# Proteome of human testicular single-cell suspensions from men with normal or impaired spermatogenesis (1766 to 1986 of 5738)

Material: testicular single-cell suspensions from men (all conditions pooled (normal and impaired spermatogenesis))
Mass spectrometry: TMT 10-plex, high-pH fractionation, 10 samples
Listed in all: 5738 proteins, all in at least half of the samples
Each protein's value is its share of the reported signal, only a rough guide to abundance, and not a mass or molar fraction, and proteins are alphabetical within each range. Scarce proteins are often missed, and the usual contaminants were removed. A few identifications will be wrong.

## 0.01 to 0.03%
AAMDC (Mth938 domain-containing protein) [Q9H7C9]; AASS (Alpha-aminoadipic semialdehyde synthase, mitochondrial) [Q9UDR5]; ABCB7 (Iron-sulfur clusters transporter ABCB7, mitochondrial) [O75027]; ACAT2 (Acetyl-CoA acetyltransferase, cytosolic) [Q9BWD1]; ACOT7 (Cytosolic acyl coenzyme A thioester hydrolase) [O00154]; ACR (Acrosin) [P10323]; ACSS3 (Acyl-CoA synthetase short-chain family member 3, mitochondrial) [Q9H6R3]; ADSS2 (Adenylosuccinate synthetase isozyme 2) [P30520]; AHCYL1 (S-adenosylhomocysteine hydrolase-like protein 1) [O43865]; ANAPC1 (Anaphase-promoting complex subunit 1) [Q9H1A4]; ANP32A (Acidic leucine-rich nuclear phosphoprotein 32 family member A) [P39687]; ANXA4 (Annexin A4) [P09525]; APPL2 (DCC-interacting protein 13-beta) [Q8NEU8]; AQR (RNA helicase aquarius) [O60306].
ASAP1 (Arf-GAP with SH3 domain, ANK repeat and PH domain-containing protein 1) [Q9ULH1]; ATP5PD (ATP synthase peripheral stalk subunit d, mitochondrial) [O75947]; ATP5PF (ATP synthase peripheral stalk subunit F6, mitochondrial) [P18859]; ATP6V0D1 (V-type proton ATPase subunit d 1) [P61421]; BAG3 (BAG family molecular chaperone regulator 3) [O95817]; BDH2 (Dehydrogenase/reductase SDR family member 6) [Q9BUT1]; BPNT2 (Golgi-resident adenosine 3',5'-bisphosphate 3'-phosphatase) [Q9NX62]; BTF3L4 (Transcription factor BTF3 homolog 4) [Q96K17]; CAPN5 (Calpain-5) [O15484]; CBX5 (Chromobox protein homolog 5) [P45973]; CD47 (Leukocyte surface antigen CD47) [Q08722]; CDK7 (Cyclin-dependent kinase 7) [P50613]; CEP55 (Centrosomal protein of 55 kDa) [Q53EZ4]; CHCHD6 (MICOS complex subunit MIC25) [Q9BRQ6].
CIP2A (Protein CIP2A) [Q8TCG1]; CLIC4 (Chloride intracellular channel protein 4) [Q9Y696]; CLPX (ATP-dependent clpX-like chaperone, mitochondrial) [O76031]; CMA1 (Chymase) [P23946]; CNP (2',3'-cyclic-nucleotide 3'-phosphodiesterase) [P09543]; COG4 (Conserved oligomeric Golgi complex subunit 4) [Q9H9E3]; COPS7B (COP9 signalosome complex subunit 7b) [Q9H9Q2]; COX7A2L (Cytochrome c oxidase subunit 7A2-like, mitochondrial) [O14548]; CPNE3 (Copine-3) [O75131]; CPQ (Carboxypeptidase Q) [Q9Y646]; CRNKL1 (Crooked neck-like protein 1) [Q9BZJ0]; CRYZL1 (Quinone oxidoreductase-like protein 1) [O95825]; CSK (Tyrosine-protein kinase CSK) [P41240]; CTNND1 (Catenin delta-1) [O60716].
CTR9 (RNA polymerase-associated protein CTR9 homolog) [Q6PD62]; CTSG (Cathepsin G) [P08311]; CWF19L1 (CWF19-like protein 1) [Q69YN2]; CYCS (Cytochrome c) [P99999]; DCP1B (mRNA-decapping enzyme 1B) [Q8IZD4]; DDAH2 (Putative hydrolase DDAH2) [O95865]; DDX20 (Probable ATP-dependent RNA helicase DDX20) [Q9UHI6]; DDX39A (ATP-dependent RNA helicase DDX39A) [O00148]; DEK (Protein DEK) [P35659]; DHCR24 (Delta(24)-sterol reductase) [Q15392]; DHCR7 (7-dehydrocholesterol reductase) [Q9UBM7]; DHFR/DHFR2 (Dihydrofolate reductase) [P00374]; DLGAP5 (Disks large-associated protein 5) [Q15398]; DNAAF2 (Protein kintoun) [Q9NVR5].
DNAAF5 (Dynein axonemal assembly factor 5) [Q86Y56]; DNAI1 (Dynein axonemal intermediate chain 1) [Q9UI46]; EIF2B1 (Translation initiation factor eIF2B subunit alpha) [Q14232]; EIF2B3 (Translation initiation factor eIF2B subunit gamma) [Q9NR50]; EPHX2 (Bifunctional epoxide hydrolase 2) [P34913]; ERI3 (ERI1 exoribonuclease 3) [O43414]; ERO1A (ERO1-like protein alpha) [Q96HE7]; EXOC1 (Exocyst complex component 1) [Q9NV70]; FAM107B (Protein FAM107B) [Q9H098]; FAM3C (Protein FAM3C) [Q92520]; FDFT1 (Squalene synthase) [P37268]; FKBP9 (Peptidyl-prolyl cis-trans isomerase FKBP9) [O95302]; FNDC3A (Fibronectin type-III domain-containing protein 3A) [Q9Y2H6]; GALNT2 (Polypeptide N-acetylgalactosaminyltransferase 2) [Q10471].
GBP1 (Guanylate-binding protein 1) [P32455]; GEMIN5 (Gem-associated protein 5) [Q8TEQ6]; GET3 (ATPase GET3) [O43681]; GLO1 (Lactoylglutathione lyase) [Q04760]; GLS (Glutaminase kidney isoform, mitochondrial) [O94925]; GNPDA2 (Glucosamine-6-phosphate deaminase 2) [Q8TDQ7]; GOLM1 (Golgi membrane protein 1) [Q8NBJ4]; GORASP2 (Golgi reassembly-stacking protein 2) [Q9H8Y8]; GPATCH8 (G patch domain-containing protein 8) [Q9UKJ3]; GPS1 (COP9 signalosome complex subunit 1) [Q13098]; GRB2 (Growth factor receptor-bound protein 2) [P62993]; GTF2F1 (General transcription factor IIF subunit 1) [P35269]; H1-2 (Histone H1.2) [P16403]; H2AZ2/H2AZ1 (Histone H2A.V) [Q71UI9].
HDAC6 (Protein deacetylase HDAC6) [Q9UBN7]; HEBP2 (Heme-binding protein 2) [Q9Y5Z4]; HM13 (Signal peptide peptidase) [Q8TCT9]; HMCES (Abasic site processing protein HMCES) [Q96FZ2]; HMGN5 (High mobility group nucleosome-binding domain-containing protein 5) [P82970]; HMMR (Hyaluronan mediated motility receptor) [O75330]; IDH2 (Isocitrate dehydrogenase [NADP], mitochondrial) [P48735]; IDI1 (Isopentenyl-diphosphate Delta-isomerase 1) [Q13907]; ITGA6 (Integrin alpha-6) [P23229]; JPT1 (Jupiter microtubule associated homolog 1) [Q9UK76]; JPT2 (Jupiter microtubule associated homolog 2) [Q9H910]; KDM3B (Lysine-specific demethylase 3B) [Q7LBC6]; KIF2A (Kinesin-like protein KIF2A) [O00139]; KIF2C (Kinesin-like protein KIF2C) [Q99661].
LCLAT1 (Lysocardiolipin acyltransferase 1) [Q6UWP7]; LEMD3 (Inner nuclear membrane protein Man1) [Q9Y2U8]; LNPEP (Leucyl-cystinyl aminopeptidase) [Q9UIQ6]; LRRC37A2/LRRC37A (Leucine-rich repeat-containing protein 37A2) [A6NM11]; LSM2 (U6 snRNA-associated Sm-like protein LSm2) [Q9Y333]; LTF (Lactotransferrin) [P02788]; MAGEA9 (Melanoma-associated antigen 9) [P43362]; MAGEB1 (Melanoma-associated antigen B1) [P43366]; MAP2K4 (Dual specificity mitogen-activated protein kinase kinase 4) [P45985]; MAP4K4 (Mitogen-activated protein kinase kinase kinase kinase 4) [O95819]; MARCKS (Myristoylated alanine-rich C-kinase substrate) [P29966]; MESD (LRP chaperone MESD) [Q14696]; MIA2 (Melanoma inhibitory activity protein 2) [Q96PC5]; MIS18A (Protein Mis18-alpha) [Q9NYP9].
MPHOSPH8 (M-phase phosphoprotein 8) [Q99549]; MPST (3-mercaptopyruvate sulfurtransferase) [P25325]; MRPS5 (Small ribosomal subunit protein uS5m) [P82675]; MVK (Mevalonate kinase) [Q03426]; MYO1D (Unconventional myosin-Id) [O94832]; NAA10 (N-alpha-acetyltransferase 10) [P41227]; NAA35 (N-alpha-acetyltransferase 35, NatC auxiliary subunit) [Q5VZE5]; NCBP3 (Nuclear cap-binding protein subunit 3) [Q53F19]; NCK1 (SH2/SH3 adapter protein NCK1) [P16333]; NDC1 (Nucleoporin NDC1) [Q9BTX1]; NDRG1 (Protein NDRG1) [Q92597]; NDUFA10 (NADH dehydrogenase [ubiquinone] 1 alpha subcomplex subunit 10, mitochondrial) [O95299]; NDUFAF4 (NADH dehydrogenase [ubiquinone] 1 alpha subcomplex assembly factor 4) [Q9P032]; NDUFS4 (NADH dehydrogenase [ubiquinone] iron-sulfur protein 4, mitochondrial) [O43181].
NEK9 (Serine/threonine-protein kinase Nek9) [Q8TD19]; NELFB (Negative elongation factor B) [Q8WX92]; NFS1 (Cysteine desulfurase) [Q9Y697]; NFU1 (NFU1 iron-sulfur cluster scaffold homolog, mitochondrial) [Q9UMS0]; NISCH (Nischarin) [Q9Y2I1]; NKTR (NK-tumor recognition protein) [P30414]; NSDHL (Sterol-4-alpha-carboxylate 3-dehydrogenase, decarboxylating) [Q15738]; NT5C2 (Cytosolic purine 5'-nucleotidase) [P49902]; NT5DC1 (5'-nucleotidase domain-containing protein 1) [Q5TFE4]; NUDT5 (ADP-sugar pyrophosphatase) [Q9UKK9]; NUDT9 (ADP-ribose pyrophosphatase, mitochondrial) [Q9BW91]; NUP58 (Nucleoporin p58/p45) [Q9BVL2]; OTUB1 (Ubiquitin thioesterase OTUB1) [Q96FW1]; PABPC3 (Polyadenylate-binding protein 3) [Q9H361].
PABPC4 (Polyadenylate-binding protein 4) [Q13310]; PACS1 (Phosphofurin acidic cluster sorting protein 1) [Q6VY07]; PAF1 (RNA polymerase II-associated factor 1 homolog) [Q8N7H5]; PDCD5 (Programmed cell death protein 5) [O14737]; PDCL3 (Phosducin-like protein 3) [Q9H2J4]; PFN2 (Profilin-2) [P35080]; PHKB (Phosphorylase b kinase regulatory subunit beta) [Q93100]; PHYHIPL (Phytanoyl-CoA hydroxylase-interacting protein-like) [Q96FC7]; PPIF (Peptidyl-prolyl cis-trans isomerase F, mitochondrial) [P30405]; PPIL3 (Peptidyl-prolyl cis-trans isomerase-like 3) [Q9H2H8]; PPM1F (Protein phosphatase 1F) [P49593]; PPP1R13B (Apoptosis-stimulating of p53 protein 1) [Q96KQ4]; PREB (Guanine nucleotide-exchange factor SEC12) [Q9HCU5]; PRKCA (Protein kinase C alpha type) [P17252].
PRPF4 (U4/U6 small nuclear ribonucleoprotein Prp4) [O43172]; PRPSAP1 (Phosphoribosyl pyrophosphate synthase-associated protein 1) [Q14558]; PSME3IP1 (PSME3-interacting protein) [Q9GZU8]; PTRHD1 (Putative peptidyl-tRNA hydrolase PTRHD1) [Q6GMV3]; PURA (Transcriptional activator protein Pur-alpha) [Q00577]; PYGM (Glycogen phosphorylase, muscle form) [P11217]; QDPR (Dihydropteridine reductase) [P09417]; RAB10 (Ras-related protein Rab-10) [P61026]; RABEP1 (Rab GTPase-binding effector protein 1) [Q15276]; RABL3 (Rab-like protein 3) [Q5HYI8]; RCC1 (Regulator of chromosome condensation) [P18754]; REXO2 (Oligoribonuclease, mitochondrial) [Q9Y3B8]; RNASET2 (Ribonuclease T2) [O00584]; RNH1 (Ribonuclease inhibitor) [P13489].
RO60 (RNA-binding protein RO60) [P10155]; RPL12 (Large ribosomal subunit protein uL11) [P30050]; RPL21 (Large ribosomal subunit protein eL21) [P46778]; RPL31 (Large ribosomal subunit protein eL31) [P62899]; RPL34 (Large ribosomal subunit protein eL34) [P49207]; RPS15A (Small ribosomal subunit protein uS8) [P62244]; RPS23 (Small ribosomal subunit protein uS12) [P62266]; RRM2B (Ribonucleoside-diphosphate reductase subunit M2 B) [Q7LG56]; RSPH9 (Radial spoke head protein 9 homolog) [Q9H1X1]; SAR1A (Small COPII coat GTPase SAR1A) [Q9NR31]; SCRIB (Protein scribble homolog) [Q14160]; SEL1L (Protein sel-1 homolog 1) [Q9UBV2]; SEPTIN10 (Septin-10) [Q9P0V9]; SEPTIN14 (Septin-14) [Q6ZU15].
SGPL1 (Sphingosine-1-phosphate lyase 1) [O95470]; SLC25A1 (Tricarboxylate transport protein, mitochondrial) [P53007]; SNCA (Alpha-synuclein) [P37840]; SNRPB2 (U2 small nuclear ribonucleoprotein B'') [P08579]; SNTB2 (Beta-2-syntrophin) [Q13425]; SNX27 (Sorting nexin-27) [Q96L92]; SNX3 (Sorting nexin-3) [O60493]; SPATA31F1/SPATA31F2P (Protein SPATA31F1) [Q6ZU69]; SRA1 (Steroid receptor RNA activator 1) [Q9HD15]; SRSF11 (Serine/arginine-rich splicing factor 11) [Q05519]; STX7 (Syntaxin-7) [O15400]; SUPT5H (Transcription elongation factor SPT5) [O00267]; SUPT6H (Transcription elongation factor SPT6) [Q7KZ85]; SYCP3 (Synaptonemal complex protein 3) [Q8IZU3].
TACC3 (Transforming acidic coiled-coil-containing protein 3) [Q9Y6A5]; TAF5 (Transcription initiation factor TFIID subunit 5) [Q15542]; TAX1BP1 (Tax1-binding protein 1) [Q86VP1]; TBC1D23 (TBC1 domain family member 23) [Q9NUY8]; THNSL1 (Threonine synthase-like 1) [Q8IYQ7]; TIPRL (TIP41-like protein) [O75663]; TLE4/TLE1/TLE2 (Transducin-like enhancer protein 4) [Q04727]; TMEM109 (Voltage-gated monoatomic cation channel TMEM109) [Q9BVC6]; TSKS (Testis-specific serine kinase substrate) [Q9UJT2]; TTC27 (Tetratricopeptide repeat protein 27) [Q6P3X3]; TWF2 (Twinfilin-2) [Q6IBS0]; TXN (Thioredoxin) [P10599]; USP24 (Ubiquitin carboxyl-terminal hydrolase 24) [Q9UPU5]; VAC14 (Protein VAC14 homolog) [Q08AM6].
VASP (Vasodilator-stimulated phosphoprotein) [P50552]; VPS33A (Vacuolar protein sorting-associated protein 33A) [Q96AX1]; WBP11 (WW domain-binding protein 11) [Q9Y2W2]; WDR47 (WD repeat-containing protein 47) [O94967]; WDR48 (WD repeat-containing protein 48) [Q8TAF3]; XRCC1 (DNA repair protein XRCC1) [P18887]; YTHDF2 (YTH domain-containing family protein 2) [Q9Y5A9]; YWHAH (14-3-3 protein eta) [Q04917]; ZNF207 (BUB3-interacting and GLEBS motif-containing protein ZNF207) [O43670]; ZNF280C (Zinc finger protein 280C) [Q8ND82]; ZNF318 (Zinc finger protein 318) [Q5VUA4].